BV898_11353 (Protein NipSnap), Hypsibius exemplaris

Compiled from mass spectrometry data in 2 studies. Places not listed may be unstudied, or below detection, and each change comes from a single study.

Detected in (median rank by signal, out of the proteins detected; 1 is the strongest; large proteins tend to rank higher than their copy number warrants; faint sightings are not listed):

whole organism  rank 1100 of 2700 (1 study)
whole body  rank 1000 of 2000 (1 study)

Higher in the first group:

500 Gy gamma irradiation with 18 h recovery vs untreated [whole adult Hypsibius exemplaris tardigrades]: 2.4x (n=3)